# Protein kinase C and casein kinase substrate in neurons protein 2 (I79_015847), Cricetulus griseus

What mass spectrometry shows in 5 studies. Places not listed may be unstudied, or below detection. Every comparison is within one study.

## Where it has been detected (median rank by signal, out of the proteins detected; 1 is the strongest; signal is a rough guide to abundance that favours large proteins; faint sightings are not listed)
* CHO-K1 cells [#1700 of 4400 (3 studies, 960 to 2300)]
* V79 cells [#1500 of 2200 (1 study)]
* CHO-K1GS cells [#2300 of 4700 (1 study)]

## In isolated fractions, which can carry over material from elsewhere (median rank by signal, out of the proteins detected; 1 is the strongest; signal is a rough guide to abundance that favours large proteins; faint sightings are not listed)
* CHO cells, subcellular fractions pooled [#1100 of 4600 (1 study)]